Minpp1 (Multiple inositol polyphosphate phosphatase 1), Mus musculus

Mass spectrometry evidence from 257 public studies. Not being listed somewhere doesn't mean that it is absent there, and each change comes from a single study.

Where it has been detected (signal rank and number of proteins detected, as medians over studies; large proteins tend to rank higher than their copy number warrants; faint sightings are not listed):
- seminal vesicle fluid [rank 120 of 530 (2 studies, 100 to 140)]
- amniotic fluid [rank 180 of 530 (1 study)]
- cerebrospinal fluid [rank 340 of 1100 (7 studies, 220 to 430)]
- blood serum [rank 360 of 840 (3 studies, 340 to 380)]
- blood plasma [rank 410 of 960 (7 studies, 380 to 580)]
- colon epithelium (Mus musculus with Citrobacter rodentium) [rank 1500 of 6300 (1 study)]
- fetal liver HSPCs [rank 1200 of 3300 (1 study)]
- urine [rank 920 of 2000 (1 study)]
- cultured microglia [rank 1800 of 7000 (1 study)]
- heart left ventricle [rank 1500 of 5000 (1 study)]
- KPK cells [rank 1300 of 3700 (1 study)]
- rectus femoris muscle [rank 1300 of 2700 (1 study)]
- pancreatic epithelial cells [rank 1900 of 5400 (1 study)]
- bronchoalveolar lavage fluid [rank 1100 of 1900 (2 studies, 550 to 1700)]
- KP-1 cells [rank 1600 of 3600 (1 study)]
- calvarial osteoblasts [rank 2000 of 4800 (1 study)]
- synovial fluid [rank 1300 of 2000 (1 study)]
- iKras PDAC cells [rank 2100 of 5100 (1 study)]
- hepatoma cells [rank 2800 of 8600 (1 study)]
- primary myoblasts [rank 2100 of 5000 (2 studies, 1800 to 2500)]
- reticulocytes [rank 1400 of 2000 (1 study)]
- tibialis anterior muscle [rank 1600 of 2800 (1 study)]
- fibroblasts [rank 2700 of 7900 (1 study)]
- pericytes [rank 2200 of 5000 (1 study)]
- testis [rank 2500 of 6600 (6 studies, 1100 to 3600)]
- lymph node fibroblastic reticular cells [rank 1600 of 2800 (1 study)]
- colon epithelial cells [rank 2200 of 4700 (5 studies, 2000 to 2900)]
- somites [rank 2800 of 7500 (1 study)]
- mini-oocytes [rank 2500 of 6000 (1 study)]
- skeletal muscle [rank 2100 of 4200 (6 studies, 1600 to 2400)]
- Neuro-2a cells [rank 2800 of 7200 (2 studies, 1800 to 3900)]
- neuroblastoma tumor [rank 3000 of 8200 (2 studies, 2500 to 3600)]
- gastrocnemius muscle [rank 2200 of 4100 (3 studies, 2100 to 2700)]
- embryonic fibroblasts [rank 2800 of 6600 (16 studies, middle half 2200 to 3200)]
- cardiomyocytes [rank 2600 of 5800 (2 studies, 2500 to 2700)]
- colon [rank 3300 of 9400 (2 studies, 3200 to 3500)]
- anterior presomitic mesoderm [rank 3000 of 7500 (1 study)]
- intestine [rank 3000 of 7800 (2 studies, 2300 to 3800)]
- cortex [rank 2800 of 6700 (1 study)]
- late 1-cell embryo [rank 2500 of 5200 (2 studies)]
- lung fibroblasts [rank 2900 of 7100 (1 study)]
- spinal cord neural stem cells [rank 2600 of 5400 (1 study)]
- LM3 cells [rank 2700 of 5800 (1 study)]
- bEnd.3 cells [rank 2600 of 5300 (2 studies, 1900 to 3300)]
- posterior presomitic mesoderm [rank 3100 of 7400 (1 study)]
- small intestine epithelium [rank 2500 of 4900 (1 study)]
- mIMCD3 cells [rank 2700 of 5400 (1 study)]
- quadriceps muscle [rank 2500 of 4700 (2 studies, 2400 to 2600)]
- right ventricle [rank 2600 of 5000 (2 studies, 1900 to 3300)]
- skin fibroblasts [rank 2800 of 5400 (1 study)]
- MII oocytes [rank 2800 of 5200 (2 studies, 2700 to 2800)]
- GT1-7 cells [rank 2300 of 3700 (1 study)]
- small cell lung cancer cells [rank 2900 of 5700 (1 study)]
- ovary [rank 3500 of 7900 (1 study)]
- left ventricle [rank 2800 of 4800 (3 studies, 1900 to 3400)]
- BV-2 cells [rank 3400 of 7100 (2 studies, 2800 to 3900)]
- full-grown oocytes [rank 2600 of 4200 (1 study)]
- cortical neurons (Mus musculus with West Nile virus) [rank 2800 of 4800 (1 study)]
- prefrontal cortex [rank 2900 of 5100 (1 study)]
- cortical neurons [rank 3200 of 6200 (4 studies, 800 to 4100)]
- retinal progenitor cells [rank 2900 of 4700 (1 study)]
- NIH-3T3 cells [rank 3400 of 6800 (3 studies, 3300 to 4100)]
- embryonic stem cells [rank 3000 of 5200 (12 studies, middle half 2600 to 3200)]
- retina [rank 3500 of 6700 (4 studies, 3200 to 4500)]
- late 2-cell embryo [rank 3100 of 5200 (2 studies)]
- CGR8 cells [rank 3300 of 6000 (1 study)]
- distal colon [rank 3300 of 6000 (1 study)]
- C2C12 cells [rank 3700 of 7200 (1 study)]
- spinal cord stem cell cultures [rank 3000 of 4900 (1 study)]
- Ba/F3 cells [rank 3000 of 4900 (1 study)]
- liver [rank 3500 of 6400 (27 studies, middle half 2900 to 3900)]
- embryo [rank 3200 of 5400 (2 studies, 3100 to 3300)]
- head [rank 3300 of 5800 (1 study)]
- CLU177 cells [rank 2800 of 4100 (1 study)]
- AML12 cells [rank 3300 of 5600 (2 studies, 2400 to 4200)]
- MutuDC cells [rank 3500 of 6400 (1 study)]
- forebrain excitatory neurons [rank 3000 of 4700 (1 study)]
- right atrium [rank 3300 of 5500 (2 studies, 3000 to 3600)]
- left atrium [rank 3200 of 5300 (2 studies, 2800 to 3600)]
- heart [rank 3100 of 4900 (6 studies, 2300 to 3400)]
- ML-1 cells [rank 3700 of 7000 (1 study)]
- hippocampal neurons [rank 3800 of 7300 (2 studies)]
- cerebral cortex [rank 3700 of 6900 (6 studies, 2800 to 4800)]
- cytotoxic T cells [rank 3600 of 6600 (1 study)]
- kidney medullary cells [rank 2900 of 4200 (1 study)]
- kidney [rank 3900 of 7400 (3 studies, 2800 to 4900)]
- liver-recruited macrophages [rank 3100 of 4600 (1 study)]
- brain [rank 3700 of 6600 (13 studies, middle half 2900 to 4200)]
- preCFU-E bone marrow progenitors [rank 3000 of 4400 (1 study)]
- embryo head [rank 3900 of 7400 (1 study)]
- hippocampus [rank 3900 of 7300 (6 studies, 3000 to 4700)]
- Hepa 1-6 cells [rank 4000 of 7800 (1 study)]
- large intestine [rank 3900 of 7300 (1 study)]
- spleen [rank 4200 of 8100 (5 studies, 2600 to 5300)]
- cardiac outflow tract [rank 3700 of 6200 (1 study)]
- nucleus accumbens [rank 3400 of 5400 (1 study)]
- immortalized bone marrow-derived macrophages [rank 3700 of 6300 (1 study)]
- blood progenitor cells [rank 4300 of 8300 (1 study)]
- MH22a cells [rank 3800 of 6300 (1 study)]
- intestinal epithelial cells [rank 4000 of 7300 (1 study)]
- proximal colon [rank 3700 of 5900 (1 study)]
- MIN6 cells [rank 4400 of 8300 (1 study)]
- CD8+ T cells [rank 4200 of 7700 (3 studies, 3200 to 4400)]
- lung [rank 4400 of 8200 (4 studies, 3400 to 5200)]
- muscle stem cells [rank 4000 of 6900 (1 study)]
- diaphragm [rank 3800 of 6100 (1 study)]
- primary neurons [rank 4700 of 9200 (1 study)]
- thymus [rank 4400 of 8000 (1 study)]
- gonadal white adipocytes [rank 4300 of 7600 (1 study)]
- gastruloids [rank 3500 of 5000 (1 study)]
- brain endothelial cells [rank 4300 of 7200 (1 study)]
- stomach [rank 4500 of 8000 (2 studies, 3800 to 5300)]
- pancreatic cancer cells [rank 4300 of 7100 (1 study)]
- bone marrow-derived macrophages [rank 4200 of 7000 (2 studies, 3800 to 4700)]
- bone marrow [rank 4500 of 7600 (2 studies, 3900 to 5100)]
- tenocytes [rank 4100 of 6200 (1 study)]
- IMG microglial cells [rank 4700 of 8100 (1 study)]
- RAW264.7 cells [rank 4100 of 6200 (1 study)]
- pluripotent stem cells [rank 4400 of 7000 (1 study)]
- J774A.1 cells [rank 4100 of 5900 (1 study)]
- pancreatic islets [rank 5000 of 8500 (2 studies, 4600 to 5300)]
- spermatogonia [rank 4700 of 7300 (1 study)]
- podocytes [rank 4700 of 7400 (1 study)]
- bone marrow inflammatory monocytes [rank 4500 of 6700 (1 study)]
- cerebellum [rank 4600 of 7000 (2 studies, 4400 to 4700)]
- microglia [rank 5100 of 8300 (2 studies, 3700 to 6400)]
- subcutaneous adipose tissue [rank 5200 of 8700 (1 study)]
- visceral adipose tissue [rank 5200 of 8700 (1 study)]
- striatum [rank 5100 of 8300 (2 studies, 4700 to 5500)]
- lymph node T cells [rank 4700 of 7000 (1 study)]
- spinal cord [rank 4700 of 6900 (1 study)]
- thalamus [rank 5300 of 8800 (1 study)]
- activated B cells [rank 5200 of 7800 (2 studies, 4800 to 5700)]
- B cells [rank 5200 of 7500 (1 study)]
- spinal cord macrophages [rank 5600 of 8400 (1 study)]
- glomeruli [rank 6200 of 9700 (1 study)]

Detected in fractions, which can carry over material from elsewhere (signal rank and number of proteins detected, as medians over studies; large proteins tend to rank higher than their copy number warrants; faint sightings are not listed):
- 8661 pancreatic cancer cells, culture medium [rank 160 of 2600 (1 study)]
- 9091 pancreatic cancer cells, culture medium [rank 300 of 2700 (1 study)]
- pancreatic cancer cells, culture medium [rank 320 of 2800 (1 study)]
- reprogrammed hepatocytes, culture medium [rank 290 of 1700 (1 study)]
- small intestinal epithelial cells, membranes [rank 560 of 6400 (1 study)]
- Renca cells, extracellular vesicles [rank 250 of 840 (1 study)]
- brain endothelial cells, culture medium [rank 410 of 2000 (1 study)]
- mesothelial cells, membranes [rank 750 of 6000 (1 study)]
- cancer-associated fibroblasts, culture medium [rank 670 of 3400 (1 study)]
- small intestinal epithelial cells, cytosol [rank 1400 of 4900 (1 study)]
- bone marrow, membranes [rank 2000 of 8500 (1 study)]

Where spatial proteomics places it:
- endoplasmic reticulum [liver, kidney, tibialis anterior muscle]
- endoplasmic reticulum and golgi apparatus [E14TG2a cells]

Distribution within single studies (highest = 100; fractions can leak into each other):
- fractions of 4T1 cells: motile vesicles 100, blebbisomes 15, 2800 g pellet 11, large extracellular vesicles 5, down to small extracellular vesicles 2

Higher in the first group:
- conditioned medium of lethally irradiated mouse 3T3-J2 fibroblast feeder cells; low-quality vs standard-quality feeder layer, medium at 16 h: 3.2x (n=3)
- primary B cells from mouse lymph nodes, activated in culture; LPS + IL-4 stimulation vs naive: quantified only in LPS + IL-4 (n=3)
- primary B cells from mouse lymph nodes; activated vs naive: 6.8x (n=3)
- CD19+ B cells sorted from lymph nodes of adult C57BL/6 mice; LPS and IL-4 (24 h) vs naive: 2.8x (n=3)
- splenic CD23+ B cells from mice, purified and stimulated in vitro; TLR9 ligand added vs none, in wild-type B cells stimulated with anti-IgM and anti-CD40: 2.3x (n=4)
- splenic CD23+ B cells from mice, purified and stimulated in vitro; TLR9 ligand added vs none, in Rock1 knockout B cells stimulated with anti-IgM and anti-CD40: 2.2x (n=4)
- B cells purified from lymph nodes of adult C57BL/6 mice; anti-CD40 + IL-4 (40 h) vs naive: 10x (n=3)
- B cells purified from lymph nodes of adult C57BL/6 mice; anti-IgM (40 h) vs naive: 7.4x (n=3)
- B cells purified from lymph nodes of adult C57BL/6 mice; anti-IgM + anti-CD40 (40 h) vs naive: 11x (n=3)
- B cells purified from lymph nodes of adult C57BL/6 mice; anti-IgM + anti-CD40 + IL-4 (40 h) vs naive: 13x (n=3)
- B cells purified from lymph nodes of adult C57BL/6 mice; anti-IgM + IL-4 (40 h) vs naive: 13x (n=3)
- conditioned serum-free medium of differentiated C2C12 myotubes; insulin (10 nM, 6 h) vs untreated: 1.8x (n=5)
- primary CD4+ T cells from mice transduced with an empty vector; CD3/CD28 activation for 24 h vs non-stimulated, empty vector: 1.6x (n=4)
- primary CD4+ T cells from mice transduced with an empty vector; CD3/CD28 activation for 48 h vs non-stimulated, empty vector: 2.2x (n=4)
- CD8+ T cells from wild-type mice; CD3/CD28 stimulation for 48 h vs not stimulated, Foxk1 knockout: 2.8x (n=4)
- cerebrospinal fluid of 3-month-old C57BL/6J mice; pexidartinib (PLX3397) microglia depletion vs untreated control: 1.6x (n=9)
- EpCAM+ colonic epithelial cells sorted from distal colon of C57BL/6 mice; CRM12 C. rodentium-attached cells (6 dpi) vs uninfected: 1.4x (n=3)
- mouse embryonic fibroblasts and early iPSC colonies during reprogramming with Yamanaka factors; CYLD-deficient vs wild-type, day 3 of reprogramming: 1.6x (n=3)
- conditioned Opti-MEM medium (secretome) of doxycycline-induced Cas9 mouse embryonic fibroblasts; Dmxl1 and Dmxl2 double knockout vs control sgRNA: 5.3x (n=5)
- immortalized mouse macrophages with CRISPR MARCKS knockout; LPS (24 h) vs untreated, in MARCKS knockout cells: quantified only in KO LPS 24 h (n=3)
- inguinal white adipose tissue of adult male C57BL/6J mice; high-fat diet-induced obesity vs chow-fed control: 1.6x (n=5)
- cultured mouse keratinocytes co-cultured with dermal fibroblasts; Foxn1 overexpression vs GFP control, both in normoxia: 2.1x
- cultured mouse keratinocytes co-cultured with dermal fibroblasts; Foxn1 overexpression vs GFP control, both in hypoxia: 2.4x
- Slc33a1 knockout KPK mouse lung cancer cells; Slc33a1 knockout with empty vector vs Slc33a1 cDNA add-back: 1.4x (n=3)
- mitochondria isolated from liver of adult C3H/HeJ mice; DEN-induced tumor vs saline-treated liver: 3.6x (n=8)
- mitochondria isolated from liver of adult C3H/HeJ mice; DEN-induced tumor vs nontumor tissue of DEN-treated mice: 5.1x (n=9)
- liver of mice; CDAHFD vs regular chow: 1.6x (n=6)
- liver of mice; advanced NASH (fibrotic) vs normal: 1.7x (n=8)
- oocyte-like cells (mini-oocytes) induced in culture from mouse embryonic stem cells vs fully grown oocytes collected from ovaries of mice; 4F mini-oocytes (day 21) vs in vivo fully grown oocytes: 1.5x (n=3)
- primary myoblasts isolated from mouse gastrocnemius muscle and expanded in culture; ERK inhibitor (24 h) vs DMSO: 1.8x (n=3)
- sorted male germ cells from mouse testis; zygotene vs leptotene spermatocytes: 1.7x (n=3)

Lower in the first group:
- secreted proteins in concentrated culture supernatant of mouse 9091 pancreatic cancer cells; trametinib plus nintedanib (3 days) vs untreated: 4.4x (n=3)
- secreted proteins in concentrated culture supernatant of mouse 9091 pancreatic cancer cells; trametinib plus nintedanib (7 days) vs untreated: 4.5x (n=3)
- splenic follicular B cells from mice, sorted and activated in culture with anti-IgM and IL-4 for 24 h; Myc knockout vs control: 2.4x (n=3)
- amniotic fluid of mouse fetuses; day 15 vs day 13: 2.4x (n=3)
- amniotic fluid of mouse fetuses; day 17 vs day 11: 7.2x (n=3)
- primary B cells from mouse lymph nodes, activated in culture; rapamycin vs no rapamycin, both with anti-IgM + anti-CD40 + IL-4: 1.9x (n=3)
- primary B cells from mouse lymph nodes; MYCi361 vs untreated, both activated: 1.9x (n=3)
- mouse Ba/F3 cells expressing FLT3-ITD with the insertion in the juxtamembrane domain; quizartinib (24 h) vs untreated: 2.5x (n=4)
- biceps femoris muscle of young mice; voluntary wheel running vs sedentary, male mice at ZT4: 1.5x (n=3)
- membrane fraction of bone marrow cells from INR leukemic mice co-cultured with bone marrow endothelial cells; Compound 27 Elovl1 inhibitor (7 days) vs vehicle: 1.7x (n=3)
- in vitro activated cytotoxic T lymphocytes from mouse, maintained in IL-2; Usp30 knockout vs wild type, IL-2 maintained: 1.6x (n=4)
- immortalized mouse embryonic fibroblasts; Clpp knockout vs control, both with non-targeting siRNA: 1.6x (n=3)
- immortalized mouse embryonic fibroblasts; Lonp1 siRNA knockdown (48 h) vs non-targeting siRNA: 1.9x (n=3)
- immortalized mouse embryonic fibroblasts; Clpp knockout plus Lonp1 knockdown vs control: 3x (n=3)
- immortalized mouse embryonic fibroblasts; Lonp1 siRNA knockdown vs non-targeting siRNA, both in Clpp knockout cells: 1.9x (n=3)
- medium conditioned for 24 h by gonadal white adipose tissue adipocytes from high-fat-diet-fed mice; medium from Atg7 knockout adipocytes vs medium from wild type adipocytes, both on high-fat diet: 1.9x (n=4)
- liver of male C57BL/6 mice; NPLC0393 vs no NPLC0393, both with CCl4: 1.3x (n=3)
- liver of C57BL/6J mice; 4 weeks vs 1 week of age: 2.6x (n=10)
- livers of adult female mice after 24 h fasting; hepatocyte Tsc1 knockout with RagA GTP vs wild type: 1.4x (n=4)
- quiescent primary lung fibroblasts from mice, grown to confluence in culture; 450 mOsm/l medium vs 350 mOsm/l control, both at 37 °C: 1.5x (n=2)
- quiescent primary lung fibroblasts from mice, grown to confluence in culture; 32 °C vs 37 °C, both in 350 mOsm/l medium: 1.4x (n=2)
- allograft tumors of mouse melanoma cells grown in C57BL/6 mice; Ndufs4 knockout vs non-targeting control: 1.5x (n=4)
- mouse MH22a hepatoma cells; tirapazamine-resistant subline (kept in 5 µM tirapazamine) vs parental line: 1.4x (n=3)
- conditioned medium of cultured pancreatic cancer cells derived from KPCP mouse tumors; BB94 vs DMSO: 1.9x (n=3)
- cultured NG2-positive pericytes from mouse skin; siRNA knockdown vs negative control siRNA: 1.9x (n=3)
- back skin of adult mice; imiquimod with vehicle gel vs vehicle gel only: 1.7x (n=6)
- sorted male germ cells from mouse testis; early diplotene vs late pachytene spermatocytes: 1.8x (n=3)
- spleen of C57BL/6J mice; 4 weeks vs 1 week of age: 1.8x (n=10)
- spleen of C57BL/6J mice; 8 weeks vs 4 weeks of age: 1.6x (n=10)

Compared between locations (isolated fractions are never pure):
- extracellular vesicles from mouse 4T1 breast cancer cells; MoVes vs small EVs: 45x higher (n=3)
- extracellular vesicles from mouse 4T1 breast cancer cells; MoVes vs large EVs: 15x higher (n=3)
- Mus musculus; dorsal spinal cord vs dorsal root ganglia: 2.6x higher (n=6)